## PL9 pyridoxal probe pull-down from live Escherichia coli K12 ΔpdxJ

Live E. coli K12 ΔpdxJ cells, which cannot synthesise pyridoxal 5'-phosphate (PLP), were treated with PL9, an alkyne-tagged pyridoxal analogue intended to act as a PLP surrogate. After lysis and borohydride reduction, labelled proteins were clicked to biotin, enriched on avidin beads and compared with DMSO-treated cells.

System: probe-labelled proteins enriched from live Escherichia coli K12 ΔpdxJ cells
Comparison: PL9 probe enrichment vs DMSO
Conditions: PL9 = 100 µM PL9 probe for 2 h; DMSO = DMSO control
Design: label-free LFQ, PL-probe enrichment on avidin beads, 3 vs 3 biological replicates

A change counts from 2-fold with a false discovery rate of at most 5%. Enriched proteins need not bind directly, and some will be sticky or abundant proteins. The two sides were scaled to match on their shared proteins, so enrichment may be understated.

Of 1030 proteins tested, 1 was enriched.

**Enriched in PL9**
yggS – Pyridoxal phosphate homeostasis protein: 8.1x, 3/3 agree

YggS, a conserved PLP-binding protein involved in cofactor homeostasis, is enriched by PL9, about 8-fold.